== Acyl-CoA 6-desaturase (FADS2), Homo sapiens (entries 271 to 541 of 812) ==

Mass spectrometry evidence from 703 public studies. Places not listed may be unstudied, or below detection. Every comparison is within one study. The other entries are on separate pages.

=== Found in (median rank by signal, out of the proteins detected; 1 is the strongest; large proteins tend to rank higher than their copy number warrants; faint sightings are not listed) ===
  ML-2 cells  #2500 of 5800 (1 study)
  SK-N-BE(2) cells  #2700 of 6600 (2 studies, 1600 to 3700)
  MCF-7 cells  #2500 of 5900 (5 studies, 1100 to 5600)
  patient-derived glioblastoma cells  #2100 of 4100 (1 study)
  HGEK-16 gingival keratinocytes  #1800 of 3100 (1 study)
  HFF-1 cells (Homo sapiens with Monkeypox virus)  #1800 of 3000 (1 study)
  hepatocytes  #2400 of 5100 (1 study)
  neuroblastoma cells  #2100 of 3800 (1 study)
  diffuse intrinsic pontine glioma cells  #1700 of 2600 (1 study)
  cultured cancer cells  #3100 of 8300 (1 study)
  frontal lobe  #1800 of 3000 (1 study)
  BJ-5ta cells  #2700 of 6400 (1 study)
  pericytes (Homo sapiens with Human immunodeficiency virus 1 with Severe acute respiratory syndrome coronavirus 2)  #2800 of 6500 (1 study)
  iPSC-derived dopaminergic neurons  #3200 of 8800 (1 study)
  NCH82 cells  #1700 of 2600 (1 study)
  pericytes (Homo sapiens with Severe acute respiratory syndrome coronavirus 2)  #2800 of 6500 (1 study)
  OCI-AML5 cells  #2600 of 5900 (1 study)
  Merkel cell carcinoma xenograft tumor (Homo sapiens with Mus musculus)  #3600 of 11000 (1 study)
  RPTEC/TERT1 cells  #2200 of 4000 (1 study)
  LN-229 cells  #1900 of 2900 (1 study)
  SIG-M5 cells  #2700 of 5800 (1 study)
  HGEK-16 gingival keratinocytes (Homo sapiens with Aggregatibacter aphrophilus with Aggregatibacter actinomycetemcomitans)  #2000 of 3300 (1 study)
  pancreatic cancer cell lines  #2100 of 3500 (1 study)
  HEK293A cells  #2300 of 4400 (1 study)
  22Rv1 cells  #3000 of 7000 (2 studies, 2500 to 3500)
  foreskin fibroblasts  #2500 of 5100 (2 studies, 1500 to 3600)
  MOLT-4 cells  #2800 of 6100 (1 study)
  glioblastoma cells  #2800 of 6400 (5 studies, 660 to 4300)
  microglia  #3000 of 7200 (1 study)
  kidney endothelial cells  #3300 of 8500 (1 study)
  SK-HEP-1 cells  #2200 of 3600 (1 study)
  HFFF-TERT fibroblasts (Homo sapiens with Human betaherpesvirus 5)  #3000 of 7000 (2 studies, 1500 to 4500)
  A549-ACE2 cells (Homo sapiens with Severe acute respiratory syndrome coronavirus 2)  #2700 of 5700 (3 studies, 1100 to 3000)
  NBL-S cells  #2300 of 3900 (1 study)
  KCNR cells  #3400 of 8700 (1 study)
  proximal tubular epithelial cells  #2900 of 6400 (1 study)
  OVCAR-8 cells  #2900 of 6300 (2 studies, 2300 to 3400)
  iPS cells  #2200 of 3800 (4 studies, 1800 to 2400)
  aortic smooth muscle cells  #2600 of 5300 (1 study)
  IMR-32 cells  #2100 of 3200 (1 study)
  SKM-1 cells  #2800 of 6000 (1 study)
  MD55A3 cells  #3200 of 7700 (1 study)
  cytotrophoblast progenitor cells  #2000 of 2900 (1 study)
  cancer cell lines  #3100 of 7300 (1 study)
  Hep3B2.1-7 cells  #3000 of 6600 (1 study)
  NCI-H1975 cells  #2700 of 5500 (2 studies, 1200 to 4300)
  dermal lymphatic endothelial cells  #2500 of 4600 (1 study)
  DAOY cells  #2900 of 5900 (2 studies, 2200 to 3600)
  osteoblasts  #3100 of 7100 (1 study)
  C-28/I2 cells  #2300 of 3800 (1 study)
  NLF cells  #2200 of 3600 (1 study)
  MUTZ-3 cells  #2400 of 4200 (1 study)
  NIH:OVCAR-3 cells  #2600 of 4900 (1 study)
  LPS141 cells  #3400 of 8200 (1 study)
  low-grade serous ovarian carcinoma cell lines  #2800 of 5500 (1 study)
  kidney organoids  #2500 of 4200 (1 study)
  MCF10A cells  #3100 of 6400 (2 studies, 1400 to 4700)
  LM2 cells  #3300 of 7400 (1 study)
  KM12C cells  #3200 of 6800 (1 study)
  glioblastoma tumor  #2200 of 3100 (1 study)
  MEG-01 cells  #3300 of 7300 (2 studies, 3100 to 3600)
  JeKo-1 cells  #2900 of 5500 (1 study)
  hTERT RPE-1 cells  #2900 of 5500 (2 studies, 2600 to 3200)
  colorectal cancer organoids  #3100 of 6300 (2 studies, 2900 to 3300)
  lung microvascular endothelial cells  #2700 of 4600 (1 study)
  THP-1 macrophages  #3000 of 5500 (2 studies, 2100 to 3800)
  DKFZ-BT40 cells  #3000 of 5600 (1 study)
  breast tumor  #3300 of 6700 (1 study)
  primary hepatocytes  #3000 of 5400 (2 studies, 2700 to 3200)
  HEK293T cells  #3500 of 7200 (12 studies, middle half 2800 to 4500)
  skin fibroblasts  #2700 of 4300 (4 studies, 1300 to 5400)
  HUVEC  #3400 of 6500 (5 studies, 2600 to 4000)
  iPSC-derived retinal pigment epithelium  #3700 of 7600 (1 study)
  cardiac organoids  #3500 of 6600 (1 study)
  RCC4 cells  #3400 of 6300 (1 study)
  mature monocyte-derived dendritic cells  #2600 of 3800 (1 study)
  A-498 cells  #3700 of 7400 (1 study)
  KBM-7 cells  #3800 of 7500 (1 study)
  GP2d cells  #3400 of 6200 (1 study)
  hippocampal graft (Homo sapiens with Mus musculus)  #3800 of 7600 (1 study)
  lung endothelial cells  #4100 of 8500 (1 study)
  cultured breast cell line  #3700 of 6900 (1 study)
  aortic endothelial cells  #3500 of 6100 (2 studies, 2300 to 4700)
  Caco-2 cells  #3900 of 7400 (1 study)
  peripheral blood leukemia cells  #3400 of 5600 (3 studies, 2600 to 3500)
  nasal epithelium ALI culture (Homo sapiens with Severe acute respiratory syndrome coronavirus 2)  #3000 of 4300 (1 study)
  liver endothelial cells  #4200 of 8400 (1 study)
  stem cell-derived islets  #3100 of 4700 (1 study)
  AML cells  #3600 of 6200 (2 studies, 3200 to 4000)
  Calu-3 cells  #4000 of 7400 (1 study)
  medulloblastoma  #4200 of 8200 (1 study)
  MDA-MB-468 cells  #4900 of 11000 (1 study)
  VL-17A cells  #3700 of 6100 (1 study)
  medulloblastoma tumor  #4300 of 8300 (1 study)
  HMy2.C1R cells  #4100 of 7700 (1 study)
  cardiac endothelial cells  #4300 of 8400 (1 study)
  DKFZ-BT66 cells  #3600 of 5700 (1 study)
  PNT1A cells  #3400 of 5300 (1 study)
  MIA PaCa-2 cells  #4200 of 7700 (2 studies, 3800 to 4500)
  PANC-1 cells  #3900 of 6600 (5 studies, 570 to 4400)
  liver  #4000 of 6700 (2 studies, 3700 to 4200)
  1321N1 cells  #5000 of 11000 (1 study)
  pancreatic islets  #4100 of 6900 (1 study)
  ovarian clear cell carcinoma cells  #3900 of 6100 (1 study)
  NALM-6 cells  #4500 of 8100 (1 study)
  organotypic epidermis  #4200 of 6700 (1 study)
  Caco-2 cells (Homo sapiens with Severe acute respiratory syndrome coronavirus 2)  #4400 of 7400 (1 study)
  white matter  #4200 of 6900 (1 study)
  bone marrow mesenchymal stromal cells  #3900 of 5800 (1 study)
  Calu-3 cells (Homo sapiens with Severe acute respiratory syndrome coronavirus 2)  #4400 of 7400 (1 study)
  synovial fibroblasts  #4000 of 6000 (1 study)
  SKOV3-IP1 cells  #4100 of 6300 (1 study)
  AsPC-1 cells  #4300 of 6700 (1 study)
  SW1990 cells  #4500 of 7000 (1 study)
  NCI-H929 cells  #5000 of 8500 (1 study)
  dermal microvascular endothelial cells  #4400 of 6500 (1 study)
  iPSC-derived microglia  #4500 of 6500 (1 study)
  KM12SM cells  #4500 of 6700 (1 study)
  fibroblasts (Homo sapiens with Murine respirovirus)  #4800 of 7300 (1 study)
  ovarian tumor  #5100 of 8100 (2 studies, 4200 to 6000)
  gastric cancer cell lines  #5000 of 7500 (1 study)
  lung  #5400 of 8800 (3 studies, 2300 to 7300)
  HEK293 Flp-In cells  #5400 of 8400 (1 study)
  head and neck squamous cell carcinoma tumor  #5700 of 9200 (1 study)
  OCI-Ly1 cells  #5300 of 7900 (1 study)
  Flp-In T-REx 293 cells  #5500 of 8300 (1 study)
  lymphoma cell lines  #5800 of 9100 (1 study)
  blood outgrowth endothelial cells  #5600 of 8300 (1 study)

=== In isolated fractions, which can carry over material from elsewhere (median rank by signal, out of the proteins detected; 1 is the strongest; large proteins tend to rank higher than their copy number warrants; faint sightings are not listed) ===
  NB-EBC1 cells, plasma membrane  #260 of 5000 (1 study)
  IMR-90 cells, soluble fraction  #390 of 7100 (1 study)
  myoblasts, membranes  #250 of 3000 (1 study)
  HAP1 cells, mitochondria  #300 of 2700 (1 study)
  SH-SY5Y cells, plasma membrane  #410 of 4600 (1 study)
  MRC-5 cells, membranes  #340 of 2800 (1 study)
  NLF cells, plasma membrane  #420 of 4300 (1 study)
  SK-N-AS cells, plasma membrane  #430 of 4400 (1 study)
  rhabdomyosarcoma cells, membranes  #440 of 4500 (1 study)
  NBL-S cells, plasma membrane  #530 of 4800 (1 study)
  Huh7 cells, polysomes  #250 of 990 (1 study)
  glioblastoma cells, mitochondria-associated membranes  #690 of 7500 (1 study)
  SK-N-BE(2)-C cells, plasma membrane  #570 of 4900 (1 study)
  Kelly cells, plasma membrane  #490 of 3400 (1 study)
  BEAS-2B cells, cytoplasm  #540 of 3800 (1 study)
  Huh7 cells, cytoplasm  #680 of 5700 (1 study)
  pancreatic stellate cells, cell surface  #380 of 1800 (1 study)
  adipocytes, mitochondria  #410 of 2000 (1 study)
  virions (Zaire ebolavirus with Homo sapiens)  #530 of 3300 (1 study)
  RPMI 8226 cells, cell surface  #500 of 2900 (2 studies, 390 to 600)
  kidney organoids, cellular fraction  #590 of 4100 (1 study)
  induced pluripotent stem cells, mitochondria-enriched membranes  #540 of 3300 (1 study)
  KG-1a cells, SMA-resistant membranes  #480 of 2700 (1 study)
  IMR-5 cells, plasma membrane  #640 of 4500 (1 study)
  KOPN-8 cells, cell surface  #470 of 2100 (1 study)
  U2OS cells, mitochondria-enriched membranes  #640 of 3900 (1 study)
  retinal pigment epithelium, mitochondria-enriched fraction  #670 of 4100 (1 study)
  A549 cells, early endosomes (Homo sapiens with Influenza A virus)  #980 of 7400 (1 study)
  RS4;11 cells, cell surface  #590 of 2600 (1 study)
  IMR-90 cells, insoluble fraction  #1000 of 7300 (1 study)
  ARPE-19 cells, late endosomes  #580 of 2400 (1 study)
  BLaER1 cells, chromatin  #860 of 4800 (1 study)
  REH cells, cell surface  #600 of 2300 (1 study)
  fibroblasts, organelles  #1100 of 6700 (1 study)
  umbilical vein endothelial cells, mitochondria  #760 of 2900 (1 study)
  BEL-1 cells, cell surface  #680 of 2300 (1 study)
  A549 cells, late endosomes (Homo sapiens with Influenza A virus)  #1200 of 7200 (1 study)
  EBV B lymphoblastoid cells, cell surface  #760 of 2700 (1 study)
  PC-3 cells, extracellular vesicles  #870 of 3600 (1 study)
  LNCaP cells, extracellular vesicles  #920 of 3800 (1 study)
  fibroblasts, organelles (Homo sapiens with Murine respirovirus)  #1300 of 6700 (1 study)
  U2OS cells, mitochondrial membranes  #980 of 3600 (1 study)
  fibroblasts, nucleus (Homo sapiens with Murine respirovirus)  #1400 of 6600 (1 study)
  fibroblasts, nucleus  #1400 of 6600 (1 study)
  neuroblastoma xenograft, plasma membrane  #1200 of 4300 (1 study)
  naive pluripotent stem cells, chromatin  #1400 of 5600 (1 study)
  iPSC-derived cardiac fibroblast matrix, decellularized extracellular matrix  #1500 of 5700 (1 study)
  HEK293 cells, mitochondria  #1500 of 5700 (2 studies, 1200 to 1900)
  MDA-MB-231 cells, nucleus  #1400 of 4600 (1 study)
  NGP cells, plasma membrane  #1500 of 5500 (1 study)
  engineered vascular tissue, ECM-enriched extract (guanidine)  #2200 of 7800 (1 study)
  engineered vascular tissue, soluble extract  #2400 of 8100 (1 study)

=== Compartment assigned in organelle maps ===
  endoplasmic reticulum  Flp-In 293 cells, MRC-5 cells, HFFF2 cells, U2OS cells, HEK293 cells, SGBS adipocytes, THP-1 cells, iNeurons, CFBE41o- cells, A549 cells

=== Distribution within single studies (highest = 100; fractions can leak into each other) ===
  pleura cancer cell lines 100, bone cancer cell lines 61, prostate cancer cell lines 58, central nervous system cancer cell lines 34, down to thyroid cancer cells 2
  hCMEC/D3 cells crude membranes 100, hCMEC/D3 cells plasma membrane 87, HBMEC/ciB cells crude membranes 38, HBMEC/ciB cells plasma membrane 37
  HCC1187 cells 100, BT-549 cells 77, HCC1569 cells 61, HCC70 cells 34, down to MCF7 cells 10
  HCC2157 cells 100, BT-549 cells 85, HCC1599 cells 58, MDA-MB-231 cells 37, down to MDA-MB-453 cells 23
  liver sinusoidal endothelial cells 100, hepatic stellate cells 56, hepatocytes 38, Kupffer cells 5
  induced pluripotent stem cells 100, embryoid bodies 54, foreskin fibroblasts 33
  induced pluripotent stem cells 100, HT-29 cells 19, RKO cells 6
  embryonic stem cells 100, embryoid bodies 47, foreskin fibroblasts 25
  embryonic stem cells 100, embryoid bodies 23, foreskin fibroblasts 21
  SET-2 cells 100, HEL92.1.7 cells 76, UT-7 cells 64, KG-1a cells 59, down to EOL-1 cells 2
  A375 cells 100, G-361 cells 47, SK-MEL-3 cells 43, SH-4 cells 36, down to SK-MEL-1 cells 12
  P12-ICHIKAWA cells 100, BE-13 cells 83, RPMI-8402 cells 83, MOLT-13 cells 77, down to MN-60 cells 19
  PNT2 cells membranes 100
  induced pluripotent stem cells 100, iPSC-derived endothelial cells 31, HUVEC 13
  fractions of trophectoderm stem cells: nanovesicles 100, whole 52, extracellular vesicles 20
  Jurkat cells 100, SK-N-AS cells 88, HEK293T cells 15, CAL-33 cells 7
  U2OS cells 100, RPE1 cells 63, HEK293T cells 17, HCT116 cells 4
  NCI-H2030 cells 100, SK-MEL-147 cells 100, Jurkat cells 92, MCF7 cells 24, down to NCI-H1975 cells 7
  PANC-1 cells 100, AsPC-1 cells 10, SW1990 cells 7, MIA PaCa-2 cells 4
  A549 cells 100, GAMG cells 82, U2OS cells 34, Jurkat cells 20, down to K562 cells 1
  astrocytes 100, GIN28 cells 34, GIN31 cells 25, GIN8 cells 6
  astrocytes membranes 100, GIN31 cells membranes 38, GIN28 cells membranes 34, GIN8 cells membranes 9
  A2780 cells 100, CaOV3 cells 83, NIH:OVCAR-3 cells 42
  MOLM-16 cells 100, NOMO-1 cells 56, K562 cells 40
  fractions of MDA-MB-231 cells: blebbisomes 100, motile vesicles 92, large extracellular vesicles 71, small extracellular vesicles 8

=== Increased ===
  3D culture vs 2D adherent culture, control shGFP cells — human A673 Ewing sarcoma cells — 1.5-fold (n=3)
  adrenocortical tumour vs normal adrenal tissue — adrenal gland tissue from children — 2.3-fold (n=32)
  osteogenic induction for 14 days vs growth medium (day 0), mock control cells — human ASC/TERT1 adipose-derived mesenchymal stem cells carrying an empty vector — 2.3-fold (n=3)
  EBV infection (2 days) vs uninfected — primary B cells isolated from human peripheral blood and cultured — 2.9-fold (n=3)
  EBV infection (4 days) vs uninfected — primary B cells isolated from human peripheral blood and cultured — 12-fold (n=3)
  EBV infection (7 days) vs uninfected — primary B cells isolated from human peripheral blood and cultured — 12-fold (n=3)
  EBV infection (14 days) vs uninfected — primary B cells isolated from human peripheral blood and cultured — 13-fold (n=3)
  EBV infection (28 days) vs uninfected — primary B cells isolated from human peripheral blood and cultured — 17-fold (n=3)
  50 µM morphine (24 h) vs untreated — primary human brain microvascular endothelial cells grown in culture — 1.6-fold (n=3)
  20 µM E2 vs untreated — human BT474 breast cancer cells — 2.2-fold (n=4)
  BT-549 triple-negative breast cancer cells vs non-tumorigenic MCF-10A cells — human BT-549 breast cancer cells vs human MCF-10A breast epithelial cells — 10-fold (n=9)
  0.3 µM Compound X (18 h) vs DMSO vehicle — primary human intrahepatic cholangiocytes grown in culture — 1.6-fold (n=3)
  1 µM Compound X (18 h) vs DMSO vehicle — primary human intrahepatic cholangiocytes grown in culture — 1.9-fold (n=3)
  3 µM Compound X (18 h) vs DMSO vehicle — primary human intrahepatic cholangiocytes grown in culture — 1.9-fold (n=3)
  1% O2 vs 20% O2 for 7 days — primary human coronary artery endothelial cells cultured for 7 days — 4.7-fold (n=5)
  STM METTL3 inhibitor vs DMSO — cultured human cells — 1.4-fold (n=4)
  rosiglitazone vs solvent control — adipocytes differentiated in culture from stromal vascular fraction cells of human subcutaneous adipose tissue — 2.7-fold (n=7)
  AAV5 triple transfection (72 h) vs mock transfection — human FreeStyle 293-F (HEK293) suspension cells — 4.3-fold (n=3)
  E326K GCase overexpression vs empty vector — human Flp-In T-REx HEK293 cells inducibly expressing V5-FLAG-tagged GCase or empty vector — 1.7-fold (n=2)
  MFN2-FLAG re-expression vs MFN2 knockout — human HEK293 cells — 2.6-fold (n=5)
  chronic heat stress 39 °C for 1 day vs 37 °C, wild type — human HEK293T cells — 1.8-fold (n=3)
  chronic heat stress 39 °C for 4 days vs 37 °C, wild type — human HEK293T cells — 1.6-fold (n=3)
  JMJD5 knockout vs wild type — human HepG2 cells — 2.1-fold (n=3)
  MG132 (from 2 h after infection) vs no MG132, in vaccinia virus infection at 12 h — human HFFF-TERT fibroblasts — 2.1-fold (n=3)
  serum starvation (0.01% FBS, 1 day) vs complete medium — proliferative early-passage human IMR90 lung fibroblasts — 3-fold (n=3)
  iPSC 201B7 vs parental dermal fibroblasts — human induced pluripotent stem cells 201B7 vs human dermal fibroblasts HDF1388 in culture — 6.6-fold (n=3)
  day 5 vs day 3 of doxycycline-induced NGN3 differentiation — human NGN3-inducible iPSC-derived neurons (NGN3m line) differentiated in culture — 1.8-fold (n=3)
  day 4 of differentiation vs day 0 iPSCs — human Ff-I01 iPSCs differentiated into hepatocyte-like cells in 2D culture — 1.6-fold (n=2)
  day 7 of differentiation vs day 0 iPSCs — human Ff-I01 iPSCs differentiated into hepatocyte-like cells in 2D culture — 1.8-fold (n=3)
  day 9 of differentiation vs day 0 iPSCs — human Ff-I01 iPSCs differentiated into hepatocyte-like cells in 2D culture — 2.6-fold (n=3)
  day 11 of differentiation vs day 0 iPSCs — human Ff-I01 iPSCs differentiated into hepatocyte-like cells in 2D culture — 2.7-fold (n=3); this study has 3 more such comparisons
  50 µM forskolin (24 h) vs ethanol solvent control — human KGN granulosa tumor cells — 1.7-fold (n=3)
  differentiation day 3 (72 h) vs proliferating myoblasts (day -1) — immortalized human KM155C25 skeletal muscle satellite cells — 2.3-fold (n=3)
  differentiation day 4 (96 h) vs proliferating myoblasts (day -1) — immortalized human KM155C25 skeletal muscle satellite cells — 3.7-fold (n=3)
  hepatocellular carcinoma tumor vs adjacent non-tumor tissue — liver tissue from patients with hepatocellular carcinoma — 4.4-fold (n=124)
  hepatocellular carcinoma vs intrahepatic cholangiocarcinoma on normal liver — fresh-frozen tumour tissue from patients with liver or bile duct cancers — 4.1-fold (n=6)
  LNCaP prostate cancer cells vs benign RWPE-1 cells, both in MEM — human LNCaP prostate cancer cells vs human RWPE-1 benign prostate epithelial cells — 3.4-fold (n=3)
  10 nM R1881 vs ethanol vehicle — human LNCaP cells grown in charcoal-stripped serum medium — 1.7-fold (n=3)
  lung tumor vs normal tumor-adjacent tissue — lung tissue of non-small cell lung cancer patients — 1.7-fold (n=25)
  large cell neuroendocrine carcinoma vs adenocarcinoma — early-stage non-small cell lung cancer tumours — 1.8-fold (n=10)
  A-83-01 vs no inhibitor, both with TGFb — human LX2 hepatic stellate cells — 1.6-fold (n=3)
  palbociclib (7 days) vs DMSO, in serum-containing medium — human MDA-MB-231 breast cancer cells — 1.5-fold (n=2)
  MDA-MB-231 triple-negative breast cancer cells vs non-tumorigenic MCF-10A cells — human MDA-MB-231 breast cancer cells vs human MCF-10A breast epithelial cells — 8.1-fold (n=9)
  wild-type COX4I1 cDNA vs empty vector — mitochondria isolated from COX4I1-knockout human MOLM-13 leukemia cells — 1.3-fold (n=3)
  POEA (24 h) vs water — human MUTZ-3-derived dendritic-like cells — 3.3-fold (n=3)
  IGF1 supplementation vs none, day 3 of differentiation — primary human myotubes differentiated in culture from skeletal muscle myoblasts in serum-free medium — 6.2-fold (n=4)
  IGF1 supplementation vs none, day 5 of differentiation — primary human myotubes differentiated in culture from skeletal muscle myoblasts in serum-free medium — 2.4-fold (n=4)
  DNMT3L knockout vs wild type — chromatin-enriched fraction of human H9 naive pluripotent stem cells — 1.7-fold (n=3)
  ALKAL2 (24 h) vs untreated — human NB1 neuroblastoma cells — 1.3-fold (n=2)
  RMC-7977 (24 h) vs DMSO — human PANC-1 pancreatic cancer cells — 1.6-fold (n=3)
  RMC-7977 (168 h) vs DMSO — human PANC-1 pancreatic cancer cells — 2.4-fold (n=3)
  PC3 prostate cancer cells vs benign RWPE-1 cells, both in MEM — human PC3 prostate cancer cells vs human RWPE-1 benign prostate epithelial cells — 4.6-fold (n=3)
  48 h after enzymatic dissociation vs undissociated monolayer — human induced pluripotent stem cell-derived retinal pigment epithelium monolayers — 1.4-fold (n=3)
  palbociclib alone (enlarged) vs palbociclib plus Torin1 for 6 days — human RPE1 cells arrested in G1 with palbociclib — 1.7-fold (n=3)
  3D culture vs 2D culture — human SK-HEP-1 hepatocellular carcinoma cells — 1.5-fold (n=4)
  VZV infection (22 h) vs uninfected — human SK-N-BE2 neuroblastoma cells — 1.8-fold (n=4)
  VZV infection (30 h) vs uninfected — human SK-N-BE2 neuroblastoma cells — 1.6-fold (n=4)
  2% DMSO vs N2B27 medium without DMSO — human naive pluripotent stem cells differentiated in 2D culture toward trophectoderm — 2.2-fold
  1 µM L41 (72 h) vs untreated — human U251 glioblastoma cells — 1.7-fold (n=3)
  1 µM ALGERNON (72 h) vs untreated — human U251 glioblastoma cells — 2-fold (n=3)
  1 nM R1881 for 28 h vs DMSO — human VCaP prostate cancer cells after 2 days in hormone-deprived medium — quantified only in R1881 28 h (n=3)

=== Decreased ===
  PR8 wild-type influenza A virus infection vs mock — human A549 cells — 2.2-fold (n=6)
  PR8 virus with NS1 F103/M106 infection vs mock — human A549 cells — 3.9-fold (n=6)
  NS1 G184R vs NS1 G184 virus (S103/I106 background) — human A549 cells — 1.6-fold (n=6)
  RTCB knockout vs non-targeting control, both pre-treated with interferon alpha — human A549 lung adenocarcinoma cells pre-treated with interferon alpha — 2.2-fold (n=4)